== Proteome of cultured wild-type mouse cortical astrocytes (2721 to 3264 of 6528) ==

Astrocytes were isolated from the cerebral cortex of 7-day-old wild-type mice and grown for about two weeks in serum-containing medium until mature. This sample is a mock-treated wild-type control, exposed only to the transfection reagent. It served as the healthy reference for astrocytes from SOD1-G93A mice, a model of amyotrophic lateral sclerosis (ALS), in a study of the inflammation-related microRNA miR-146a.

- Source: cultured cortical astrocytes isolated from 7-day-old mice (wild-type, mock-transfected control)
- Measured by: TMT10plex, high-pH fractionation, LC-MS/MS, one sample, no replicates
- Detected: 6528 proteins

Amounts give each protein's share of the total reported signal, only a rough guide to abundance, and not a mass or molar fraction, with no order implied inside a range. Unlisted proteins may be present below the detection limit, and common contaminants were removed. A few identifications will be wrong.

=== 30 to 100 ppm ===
Gene,Description
Aak1,AP2-associated protein kinase 1
Aars2,"Alanine--tRNA ligase, mitochondrial"
Abca3,Phospholipid-transporting ATPase ABCA3
Abca9,ATP-binding cassette sub-family A member 9
Abcb6,ATP-binding cassette sub-family B member 6
Acsf3,"Malonate--CoA ligase ACSF3, mitochondrial"
Actr10,Actin-related protein 10
Acvr1,Activin receptor type-1
ACYP1,Acylphosphatase
Acyp2,Acylphosphatase-2
Ado,2-aminoethanethiol dioxygenase
ADSSL1,Adenylosuccinate synthetase isozyme 1
Aebp1,Adipocyte enhancer-binding protein 1
Afg3l1,Mitochondrial inner membrane m-AAA protease component AFG3L1
AGFG1,Arf-GAP domain and FG repeat-containing protein 1
AKAP13,A-kinase anchor protein 13
AKAP8,A kinase (PRKA) anchor protein 8
AKTIP,AKT-interacting protein
ALCAM,CD166 antigen
Als2,Alsin
ANAPC5,Anaphase-promoting complex subunit 5
Ankmy2,Ankyrin repeat and MYND domain-containing protein 2
ANKRD50,Protein Ankrd50
Anln,Anillin
Ap1b1,AP-1 complex subunit beta-1
Ap3b2,AP-3 complex subunit beta-2
AP4B1,AP-4 complex subunit beta-1
Aprt,Adenine phosphoribosyltransferase
Arfgef1,Brefeldin A-inhibited guanine nucleotide-exchange protein 1
Arhgap10,Rho GTPase-activating protein 10
Arhgap18,Rho GTPase-activating protein 18
ARHGEF11,Protein Arhgef11
Arhgef18,Rho guanine nucleotide exchange factor 18
ARHGEF26,Protein Arhgef26
ARIH2,"Ariadne homolog 2 (Drosophila), isoform CRA_a"
ARL1,ADP-ribosylation factor-like protein 1
ARL8B,ADP-ribosylation factor-like protein 8B
ARRB1,Beta-arrestin-1
ASH2L,Set1/Ash2 histone methyltransferase complex subunit ASH2
Atg2b,Autophagy-related protein 2 homolog B
Atg3,Ubiquitin-like-conjugating enzyme ATG3
Atg5,Autophagy protein 5
ATP11A,Phospholipid-transporting ATPase
ATP1A3,Sodium/potassium-transporting ATPase subunit alpha
Atp1b3,Sodium/potassium-transporting ATPase subunit beta-3
Atp6v1f,V-type proton ATPase subunit F
BAIAP2,Brain-specific angiogenesis inhibitor 1-associated protein 2
Banf1,Barrier-to-autointegration factor
Becn1,Beclin-1
BMS1,"BMS1 homolog, ribosome assembly protein (Yeast)"
BPTF,Protein Bptf
Brap,BRCA1-associated protein
Brd2,Bromodomain-containing protein 2
Bysl,Bystin
Ca5b,"Carbonic anhydrase 5B, mitochondrial"
Cacfd1,Calcium channel flower homolog
Camk1d,Calcium/calmodulin-dependent protein kinase type 1D
CAMSAP2,Calmodulin-regulated spectrin-associated protein 2
Cbr2,Carbonyl reductase [NADPH] 2
Cbx1,Chromobox protein homolog 1
Cbx3,Chromobox protein homolog 3
Ccnd2,G1/S-specific cyclin-D2
CCS,Copper chaperone for superoxide dismutase
Ccz1,Vacuolar fusion protein CCZ1 homolog
Cd36,Platelet glycoprotein 4
Cd9,CD9 antigen
Cdc73,Parafibromin
Cdk17,Cyclin-dependent kinase 17
CDK4,Cyclin-dependent kinase 4
Cdk5rap2,CDK5 regulatory subunit-associated protein 2
CDK6,Cyclin-dependent kinase 6
Cdkn2aip,CDKN2A-interacting protein
Celf2,CUGBP Elav-like family member 2
Cenpv,Centromere protein V
Cers5,Ceramide synthase 5
CERS6,Ceramide synthase 6
CHERP,Calcium homeostasis endoplasmic reticulum protein
Chmp4b,Charged multivesicular body protein 4b
Chmp7,Charged multivesicular body protein 7
Ciao1,Probable cytosolic iron-sulfur protein assembly protein CIAO1
CLCN3,Chloride channel protein
COBLL1,Cordon-bleu protein-like 1
COG3,Conserved oligomeric Golgi complex subunit 3
Cog5,Conserved oligomeric Golgi complex subunit 5
Col4a1,Collagen alpha-1(IV) chain
Comp,Cartilage oligomeric matrix protein
Cops8,COP9 signalosome complex subunit 8
Coq6,"Ubiquinone biosynthesis monooxygenase COQ6, mitochondrial"
Cox6b1,Cytochrome c oxidase subunit 6B1
Cpne8,Copine-8
Cr1l,Complement component receptor 1-like protein
Crbn,Protein cereblon
CRKL,Crk-like protein
Csnk2b,Casein kinase II subunit beta
CTAGE5,cTAGE family member 5
Cth,Cystathionine gamma-lyase
Ctnnbl1,Beta-catenin-like protein 1
CTSS,Cathepsin S
CUX1,Protein CASP
Cybc1,Cytochrome b-245 chaperone 1
Cyc1,"Cytochrome c1, heme protein, mitochondrial"
Daam1,Disheveled-associated activator of morphogenesis 1
Dad1,Dolichyl-diphosphooligosaccharide--protein glycosyltransferase subunit DAD1
DAP3,"28S ribosomal protein S29, mitochondrial"
Dars2,"Aspartate--tRNA ligase, mitochondrial"
Dcakd,Dephospho-CoA kinase domain-containing protein
Ddx3y,ATP-dependent RNA helicase DDX3Y
DDX47,DEAD (Asp-Glu-Ala-Asp) box polypeptide 47
Ddx50,ATP-dependent RNA helicase DDX50
DECR2,"2-4-dienoyl-Coenzyme A reductase 2, peroxisomal"
Dennd10,DENN domain-containing protein 10
Dennd6a,Protein DENND6A
Dera,Deoxyribose-phosphate aldolase
DGKZ,Diacylglycerol kinase
DHCR7,7-dehydrocholesterol reductase
DHX38,DEAH (Asp-Glu-Ala-His) box polypeptide 38
Dhx57,Putative ATP-dependent RNA helicase DHX57
DLG5,Protein Dlg5
Dnajb14,DnaJ homolog subfamily B member 14
DNAJC24,DnaJ homolog subfamily C member 24
Dnajc25,DnaJ homolog subfamily C member 25
DNAJC5,DnaJ homolog subfamily C member 5
DOCK6,Dedicator of cytokinesis protein 6
Dpm1,Dolichol-phosphate mannosyltransferase subunit 1
Dpy19l4,Probable C-mannosyltransferase DPY19L4
Dtd2,D-aminoacyl-tRNA deacylase 2
Dtx3l,E3 ubiquitin-protein ligase DTX3L
Dynll1,"Dynein light chain 1, cytoplasmic"
Dynll2,"Dynein light chain 2, cytoplasmic"
Echdc1,Ethylmalonyl-CoA decarboxylase
ECI2,"Enoyl-CoA delta isomerase 2, mitochondrial"
Eed,Polycomb protein EED
Eefsec,Selenocysteine-specific elongation factor
EHBP1L1,EH domain-binding protein 1-like protein 1
EIF2AK4,eIF-2-alpha kinase GCN2
EIF2B1,"Eukaryotic translation initiation factor 2B, subunit 1 (Alpha)"
EIF2S3X,"Eukaryotic translation initiation factor 2 subunit 3, X-linked"
EIF4E2,Eukaryotic translation initiation factor 4E type 2
ELOVL5,Elongation of very long chain fatty acids protein
EMC10,ER membrane protein complex subunit 10
Emc3,ER membrane protein complex subunit 3
EMC7,ER membrane protein complex subunit 7
Epdr1,Mammalian ependymin-related protein 1
Ephb2,Ephrin type-B receptor 2
Ephx2,Bifunctional epoxide hydrolase 2
Erh,Enhancer of rudimentary homolog
EWSR1,RNA-binding protein EWS
Ext2,Exostosin-2
FABP3,Protein Fabp3-ps1
Fads2,Acyl-CoA 6-desaturase
Fbxo10,F-box only protein 10
Fbxw8,F-box/WD repeat-containing protein 8
Fdx1,"Adrenodoxin, mitochondrial"
Fdxr,"NADPH:adrenodoxin oxidoreductase, mitochondrial"
Fhip2a,FHF complex subunit HOOK interacting protein 2A
Foxred1,FAD-dependent oxidoreductase domain-containing protein 1
Fth1,Ferritin heavy chain
Fuca1,Tissue alpha-L-fucosidase
Fundc2,FUN14 domain-containing protein 2
Fut8,"Alpha-(1,6)-fucosyltransferase"
Fyb1,FYN-binding protein 1
GALK2,N-acetylgalactosamine kinase
Galm,Galactose mutarotase
Get3,ATPase GET3
GFM2,"Ribosome-releasing factor 2, mitochondrial"
Gfpt2,Glutamine--fructose-6-phosphate aminotransferase [isomerizing] 2
GGCX,Gamma-glutamyl carboxylase
GGPS1,Geranylgeranyl pyrophosphate synthase
GIGYF2,PERQ amino acid-rich with GYF domain-containing protein 2
Glce,D-glucuronyl C5-epimerase
GLTP,Glycolipid transfer protein
GM7298,Protein Gm7298
Gmppb,Mannose-1-phosphate guanylyltransferase catalytic subunit beta
Gnai3,Guanine nucleotide-binding protein G(i) subunit alpha-3
Golga3,Golgin subfamily A member 3
Golph3,Golgi phosphoprotein 3
GORASP2,"Golgi reassembly stacking protein 2, isoform CRA_d"
Gpcpd1,Glycerophosphocholine phosphodiesterase GPCPD1
Gpr180,Integral membrane protein GPR180
Gtf2b,Transcription initiation factor IIB
Gtf3c4,General transcription factor 3C polypeptide 4
Gtpbp1,GTP-binding protein 1
Gucy1b1,Guanylate cyclase soluble subunit beta-1
H1-0,Histone H1.0
H1-1,Histone H1.1
H1-4,Histone H1.4
Hacd2,Very-long-chain (3R)-3-hydroxyacyl-CoA dehydratase 2
Hacd3,Very-long-chain (3R)-3-hydroxyacyl-CoA dehydratase 3
HAT1,Histone acetyltransferase type B catalytic subunit
Haus3,HAUS augmin-like complex subunit 3
Haus5,HAUS augmin-like complex subunit 5
HELZ2,Helicase with zinc finger domain 2
Hist2h3b,Histone H3
Hmga2,High mobility group protein HMGI-C
HMHA1,Minor histocompatibility protein HA-1
Hmox2,Heme oxygenase 2
Homer3,Homer protein homolog 3
Hsd17b7,3-keto-steroid reductase/17-beta-hydroxysteroid dehydrogenase 7
Hsdl1,Inactive hydroxysteroid dehydrogenase-like protein 1
Hspa13,Heat shock 70 kDa protein 13
Hspbp1,Hsp70-binding protein 1
IFI47,GTP-binding protein
Ifit1,Antiviral innate immune response effector IFIT1
Ift172,Intraflagellar transport protein 172 homolog
Ift80,Intraflagellar transport protein 80 homolog
Igtp,Immunity-related GTPase family M protein 3
Il1rap,Interleukin-1 receptor accessory protein
IMPDH1,Inosine-5'-monophosphate dehydrogenase
Ints2,Integrator complex subunit 2
IQSEC1,IQ motif and SEC7 domain-containing protein 1
Ireb2,Iron-responsive element-binding protein 2
ITGAM,Integrin alpha-M
Itgb8,Integrin beta-8
ITPA,Inosine triphosphate pyrophosphatase
ITSN2,Intersectin-2
Ivns1abp,Influenza virus NS1A-binding protein homolog
JMY,Junction-mediating and -regulatory protein
Kdsr,3-ketodihydrosphingosine reductase
Kiaa2013,Uncharacterized protein KIAA2013
Kif15,Kinesin-like protein KIF15
Kif4,Chromosome-associated kinesin KIF4
Kin,DNA/RNA-binding protein KIN17
Klc4,Kinesin light chain 4
Kpna2,Importin subunit alpha-1
L2hgdh,"L-2-hydroxyglutarate dehydrogenase, mitochondrial"
Lama5,Laminin subunit alpha-5
Las1l,Ribosomal biogenesis protein LAS1L
Lims2,LIM and senescent cell antigen-like-containing domain protein 2
Lin7c,Protein lin-7 homolog C
Lipa,Lysosomal acid lipase/cholesteryl ester hydrolase
Lmbrd2,G-protein coupled receptor-associated protein LMBRD2
LPIN1,Phosphatidate phosphatase LPIN1
Lrrc14,Leucine-rich repeat-containing protein 14
Lrrc8a,Volume-regulated anion channel subunit LRRC8A
Lrrc8c,Volume-regulated anion channel subunit LRRC8C
Luzp1,Leucine zipper protein 1
Lyar,Cell growth-regulating nucleolar protein
MAGI3,"Membrane associated guanylate kinase, WW and PDZ domain containing 3, isoform CRA_a"
Maip1,"m-AAA protease-interacting protein 1, mitochondrial"
Manf,Mesencephalic astrocyte-derived neurotrophic factor
Mapk9,Mitogen-activated protein kinase 9
MAPRE2,Microtubule-associated protein RP/EB family member 2
MAPRE3,Microtubule-associated protein RP/EB family member 3
Mblac2,Acyl-coenzyme A thioesterase MBLAC2
Mboat7,Membrane-bound acylglycerophosphatidylinositol O-acyltransferase MBOAT7
Mcl1,Induced myeloid leukemia cell differentiation protein Mcl-1 homolog
Mcmbp,Mini-chromosome maintenance complex-binding protein
Mcts1,Malignant T-cell-amplified sequence 1
MED23,Mediator of RNA polymerase II transcription subunit 23
METAP1,Methionine aminopeptidase 1
Mettl13,eEF1A lysine and N-terminal methyltransferase
METTL7A1,"MCG20149, isoform CRA_a"
Mfge8,Lactadherin
Mfsd10,Major facilitator superfamily domain-containing protein 10
Mien1,Migration and invasion enhancer 1
Mios,GATOR2 complex protein MIOS
Mpst,3-mercaptopyruvate sulfurtransferase
Mrpl1,Large ribosomal subunit protein uL1m
MRPL9,"39S ribosomal protein L9, mitochondrial"
Mrps30,Large ribosomal subunit protein mL65
Mrps5,Small ribosomal subunit protein uS5m
Msi1,RNA-binding protein Musashi homolog 1
MSTO1,Protein misato homolog 1
Mt2,Metallothionein-2
Mt3,Metallothionein-3
MTA3,Metastasis-associated protein MTA3
Mtif2,"Translation initiation factor IF-2, mitochondrial"
Mtmr12,Myotubularin-related protein 12
Mtpap,"Poly(A) RNA polymerase, mitochondrial"
MVK,Mevalonate kinase
Myo10,Unconventional myosin-X
Naa35,"N-alpha-acetyltransferase 35, NatC auxiliary subunit"
Naaa,N-acylethanolamine-hydrolyzing acid amidase
NAGK,N-acetyl-D-glucosamine kinase
Nbea,Neurobeachin
Ncdn,Neurochondrin
Nck2,Cytoplasmic protein NCK2
Ndc80,Kinetochore protein NDC80 homolog
NDRG1,N-myc downstream regulated gene 1
Ndufa7,NADH dehydrogenase [ubiquinone] 1 alpha subcomplex subunit 7
Ndufaf2,NADH dehydrogenase [ubiquinone] 1 alpha subcomplex assembly factor 2
Ndufaf7,"Protein arginine methyltransferase NDUFAF7, mitochondrial"
Ndufb10,NADH dehydrogenase [ubiquinone] 1 beta subcomplex subunit 10
Ndufb11,"NADH dehydrogenase [ubiquinone] 1 beta subcomplex subunit 11, mitochondrial"
NECAP1,Adaptin ear-binding coat-associated protein 1
Nectin2,Nectin-2
NEFM,"Neurofilament 3, medium"
Nek7,Serine/threonine-protein kinase Nek7
NELFCD,Negative elongation factor D
Nemp1,Nuclear envelope integral membrane protein 1
Nfs1,Cysteine desulfurase
Nipsnap3b,Protein NipSnap homolog 3B
NIT1,Nitrilase homolog 1
Nkrf,NF-kappa-B-repressing factor
Nle1,Notchless protein homolog 1
NOC2L,Nucleolar complex protein 2 homolog
Nol6,Nucleolar protein 6
Nolc1,Nucleolar and coiled-body phosphoprotein 1
NOP2,Probable 28S rRNA (cytosine-C(5))-methyltransferase
Nosip,Nitric oxide synthase-interacting protein
Npc1,NPC intracellular cholesterol transporter 1
Npepl1,Probable aminopeptidase NPEPL1
Nsun4,5-cytosine rRNA methyltransferase NSUN4
Nt5c3b,7-methylguanosine phosphate-specific 5'-nucleotidase
Ntan1,Protein N-terminal asparagine amidohydrolase
Nucb2,Nucleobindin-2
Nudt12,NAD-capped RNA hydrolase NUDT12
Nudt19,Acyl-coenzyme A diphosphatase NUDT19
Nudt3,Diphosphoinositol polyphosphate phosphohydrolase 1
Numbl,Numb-like protein
Nup37,Nucleoporin Nup37
OBFC1,CST complex subunit STN1
Opa3,Optic atrophy 3 protein homolog
Osgep,tRNA N6-adenosine threonylcarbamoyltransferase
Otulin,Ubiquitin thioesterase otulin
Oxnad1,Oxidoreductase NAD-binding domain-containing protein 1
Oxsr1,Serine/threonine-protein kinase OSR1
PACS2,Phosphofurin acidic cluster sorting protein 2
Parp9,Protein mono-ADP-ribosyltransferase PARP9
Pcmtd1,Protein-L-isoaspartate O-methyltransferase domain-containing protein 1
PDAP1,28 kDa heat- and acid-stable phosphoprotein
Pdlim4,PDZ and LIM domain protein 4
Pex11b,Peroxisomal membrane protein 11B
Pex5,Peroxisomal targeting signal 1 receptor
Pgm2l1,"Glucose 1,6-bisphosphate synthase"
Pgrmc2,Membrane-associated progesterone receptor component 2
PHAX,Phosphorylated adapter RNA export protein
Phyh,"Phytanoyl-CoA dioxygenase, peroxisomal"
PIK3C3,Phosphatidylinositol 3-kinase
PIKFYVE,1-phosphatidylinositol 3-phosphate 5-kinase
Pip4k2a,Phosphatidylinositol 5-phosphate 4-kinase type-2 alpha
Pip4p2,"Type 2 phosphatidylinositol 4,5-bisphosphate 4-phosphatase"
PIR,Pirin
Pitpnm1,Membrane-associated phosphatidylinositol transfer protein 1
Plcd3,"1-phosphatidylinositol 4,5-bisphosphate phosphodiesterase delta-3"
Plcd4,"1-phosphatidylinositol 4,5-bisphosphate phosphodiesterase delta-4"
Pld3,5'-3' exonuclease PLD3
PLEKHG2,Pleckstrin homology domain-containing family G member 2
Plrg1,Pleiotropic regulator 1
Plxna4,Plexin-A4
Pnn,Pinin
POGZ,Pogo transposable element with ZNF domain
Poldip2,Polymerase delta-interacting protein 2
POLR3A,DNA-directed RNA polymerase subunit
Polr3b,DNA-directed RNA polymerase III subunit RPC2
Pon2,Serum paraoxonase/arylesterase 2
POP1,Blood vessel epicardial substance
Ppan,Suppressor of SWI4 1 homolog
Ppif,"Peptidyl-prolyl cis-trans isomerase F, mitochondrial"
PPIL1,Peptidyl-prolyl cis-trans isomerase
Ppp1cb,Serine/threonine-protein phosphatase PP1-beta catalytic subunit
Ppp3r1,Calcineurin subunit B type 1
Ppp6r1,Serine/threonine-protein phosphatase 6 regulatory subunit 1
Prcp,Lysosomal Pro-X carboxypeptidase
Prkag1,5'-AMP-activated protein kinase subunit gamma-1
Prkci,Protein kinase C iota type
Prkdc,DNA-dependent protein kinase catalytic subunit
Prmt7,Protein arginine N-methyltransferase 7
Prpf38b,Pre-mRNA-splicing factor 38B
Prxl2b,Prostamide/prostaglandin F synthase
Psmb4,Proteasome subunit beta type-4
PSME1,Proteasome activator complex subunit 1
Psme3,Proteasome activator complex subunit 3
Psph,Phosphoserine phosphatase
Ptbp1,Polypyrimidine tract-binding protein 1
Ptbp3,Polypyrimidine tract-binding protein 3
Pum1,Pumilio homolog 1
Pura,Transcriptional activator protein Pur-alpha
Pus1,Pseudouridylate synthase 1 homolog
Pwp2,Periodic tryptophan protein 2 homolog
Pycr3,Pyrroline-5-carboxylate reductase 3
Pyroxd1,Pyridine nucleotide-disulfide oxidoreductase domain-containing protein 1
Q91WD4,UPF0415 protein C7orf25 homolog
Rab13,Ras-related protein Rab-13
Rab21,Ras-related protein Rab-21
Rab24,Ras-related protein Rab-24
RAB30,"RAB30, member RAS oncogene family, isoform CRA_a"
Rabl6,Rab-like protein 6
Rad21,Double-strand-break repair protein rad21 homolog
RANBP10,Ran-binding protein 10
Rbm15,RNA-binding protein 15
RBM19,Probable RNA-binding protein 19
Rbm45,RNA-binding protein 45
Rbm8a,RNA-binding protein 8A
RCC1,Rcc1 protein
RDH13,Retinol dehydrogenase 13
RECQL,ATP-dependent DNA helicase Q1
RFC4,Replication factor C subunit 4
Rftn2,Raftlin-2
Rimoc1,RAB7A-interacting MON1-CCZ1 complex subunit 1
Rnf123,E3 ubiquitin-protein ligase RNF123
Rnf214,RING finger protein 214
Rnmt,mRNA cap guanine-N(7) methyltransferase
Rpf2,Ribosome production factor 2 homolog
Rps17,Small ribosomal subunit protein eS17
Rps25,Small ribosomal subunit protein eS25
Rps27a,Ubiquitin-ribosomal protein eS31 fusion protein
Rps29,Small ribosomal subunit protein uS14
RPS6KA1,Ribosomal protein S6 kinase
Rps6kb1,Ribosomal protein S6 kinase beta-1
RRP8,Ribosomal RNA-processing protein 8
Rrp9,U3 small nucleolar RNA-interacting protein 2
RUFY2,RUN and FYVE domain-containing 2
S2bpcox16,Protein Gm20498
SAR1A,GTP-binding protein SAR1a
Sarnp,SAP domain-containing ribonucleoprotein
Sart1,U4/U6.U5 tri-snRNP-associated protein 1
SCAPER,Protein Scaper
Scly,Selenocysteine lyase
Sco2,"Protein SCO2 homolog, mitochondrial"
Sdr39u1,Epimerase family protein SDR39U1
Sec16a,Protein transport protein Sec16A
Selenon,Selenoprotein N
Senp3,Sentrin-specific protease 3
Septin3,Neuronal-specific septin-3
Serpinb2,"Plasminogen activator inhibitor 2, macrophage"
Serpine2,Glia-derived nexin
Sesn2,Sestrin-2
Sh3bgrl3,SH3 domain-binding glutamic acid-rich-like protein 3
Shroom2,Protein Shroom2
Sin3a,Paired amphipathic helix protein Sin3a
SIPA1,Signal-induced proliferation-associated protein 1
Slc20a1,Sodium-dependent phosphate transporter 1
SLC22A23,Solute carrier family 22 member 23
Slc25a46,Mitochondrial outer membrane protein SLC25A46
SLC30A1,"Solute carrier family 30 (Zinc transporter), member 1"
SLC30A9,Zinc transporter 9
Slc38a1,Sodium-coupled neutral amino acid symporter 1
SLC44A1,Choline transporter-like protein 1
SLC4A1AP,Protein Slc4a1ap
Slc9a6,Sodium/hydrogen exchanger 6
Smarcad1,SWI/SNF-related matrix-associated actin-dependent regulator of chromatin subfamily A containing DEAD/H box 1
Smarcc1,SWI/SNF complex subunit SMARCC1
Smc5,Structural maintenance of chromosomes protein 5
Smcr8,Guanine nucleotide exchange protein SMCR8
Smpd1,Sphingomyelin phosphodiesterase
Smyd5,Protein-lysine N-trimethyltransferase SMYD5
Snrpa1,U2 small nuclear ribonucleoprotein A'
SNTA1,Alpha-1-syntrophin
SNX12,"Sorting nexin 12, isoform CRA_b"
Sos1,Son of sevenless homolog 1
Spast,Spastin
SPATA5,Spermatogenesis-associated protein 5
Sqle,Squalene monooxygenase
SRA1,Steroid receptor RNA activator 1
SRBD1,S1 RNA-binding domain-containing protein 1
SRRM1,Serine/arginine repetitive matrix protein 1
SRSF11,Protein Srsf11
Stard5,StAR-related lipid transfer protein 5
Stk38,Serine/threonine-protein kinase 38
Stom,Stomatin
STON2,Stonin-2
Strbp,Spermatid perinuclear RNA-binding protein
Strn,Striatin
Strn4,Striatin-4
Stx12,Syntaxin-12
Surf6,Surfeit locus protein 6
SYK,Tyrosine-protein kinase
Sympk,Symplekin
SYNPO2,Synaptopodin-2
SYVN1,E3 ubiquitin-protein ligase synoviolin
Tap2,Antigen peptide transporter 2
TAPBP,Tapasin
TATDN1,Putative deoxyribonuclease TATDN1
Tax1bp3,Tax1-binding protein 3
Tbc1d10a,TBC1 domain family member 10A
Tbc1d23,TBC1 domain family member 23
Tbc1d24,TBC1 domain family member 24
Tbl3,Transducin beta-like protein 3
TCEA1,Transcription elongation factor A protein 1
Tecpr1,Tectonin beta-propeller repeat-containing protein 1
TFAM,"Transcription factor A, mitochondrial"
Thada,tRNA (32-2'-O)-methyltransferase regulator THADA
Thoc6,THO complex subunit 6 homolog
Thoc7,THO complex subunit 7 homolog
TIMM17B,Mitochondrial import inner membrane translocase subunit Tim17-B
Timp2,Metalloproteinase inhibitor 2
Tmem106b,Transmembrane protein 106B
Tmem131,Transmembrane protein 131
TMEM181A,Protein Tmem181a
Tmem19,Transmembrane protein 19
Tmem205,Transmembrane protein 205
Tmem35a,Novel acetylcholine receptor chaperone
Tmem41b,Transmembrane protein 41B
Tmem63b,Mechanosensitive cation channel TMEM63B
Tmem65,Transmembrane protein 65
Tmx1,Thioredoxin-related transmembrane protein 1
TNFAIP8,Tumor necrosis factor alpha-induced protein 8
Tomm34,Mitochondrial import receptor subunit TOM34
Topbp1,DNA topoisomerase 2-binding protein 1
Tor1b,Torsin-1B
Tpp1,Tripeptidyl-peptidase 1
TRA2B,Transformer-2 protein homolog beta
Traf2,TNF receptor-associated factor 2
TRIM33,E3 ubiquitin-protein ligase TRIM33
Triobp,TRIO and F-actin-binding protein
Trip4,Activating signal cointegrator 1
TRIP6,Thyroid hormone receptor interactor 6
Trmt1,tRNA (guanine(26)-N(2))-dimethyltransferase
Trmt5,tRNA (guanine(37)-N(1))-methyltransferase
Tsg101,Tumor susceptibility gene 101 protein
Ttc38,Tetratricopeptide repeat protein 38
Tubb5,Tubulin beta-5 chain
Tubg1,Tubulin gamma-1 chain
Tubgcp3,Gamma-tubulin complex component 3
Tusc3,Dolichyl-diphosphooligosaccharide--protein glycosyltransferase subunit TUSC3
Twf2,Twinfilin-2
Txlna,Alpha-taxilin
Tyms,Thymidylate synthase
Tyw1,S-adenosyl-L-methionine-dependent tRNA 4-demethylwyosine synthase TYW1
Uba5,Ubiquitin-like modifier-activating enzyme 5
Ube2q1,Ubiquitin-conjugating enzyme E2 Q1
Ube2r2,Ubiquitin-conjugating enzyme E2 R2
Ubxn1,UBX domain-containing protein 1
Uchl3,Ubiquitin carboxyl-terminal hydrolase isozyme L3
UFC1,"Ubiquitin-fold modifier conjugating enzyme 1, isoform CRA_c"
Ufd1,Ubiquitin recognition factor in ER-associated degradation protein 1
Uhrf1,E3 ubiquitin-protein ligase UHRF1
UPF3B,Protein Upf3b
Uqcrh,"Cytochrome b-c1 complex subunit 6, mitochondrial"
Uqcrq,Cytochrome b-c1 complex subunit 8
URB1,Nucleolar pre-ribosomal-associated protein 1
Urod,Uroporphyrinogen decarboxylase
Usp10,Ubiquitin carboxyl-terminal hydrolase 10
USP33,Ubiquitin carboxyl-terminal hydrolase 33
Usp40,Ubiquitin carboxyl-terminal hydrolase 40
VAMP8,Vesicle-associated membrane protein 8
Vipas39,Spermatogenesis-defective protein 39 homolog
Virma,Protein virilizer homolog
Vps41,Vacuolar protein sorting-associated protein 41 homolog
Vps4a,Vacuolar protein sorting-associated protein 4A
Wbp2,WW domain-binding protein 2
WDR12,Ribosome biogenesis protein WDR12
Wdr18,WD repeat-containing protein 18
WDR45,WD repeat domain phosphoinositide-interacting protein 4
Wdr70,WD repeat-containing protein 70
Wdr75,WD repeat-containing protein 75
Wwc2,Protein WWC2
Yars2,"Tyrosine--tRNA ligase, mitochondrial"
Yipf3,Protein YIPF3
Ythdc1,YTH domain-containing protein 1
Zmat2,Zinc finger matrin-type protein 2
ZMYND8,Protein Zmynd8
Znf622,Cytoplasmic 60S subunit biogenesis factor ZNF622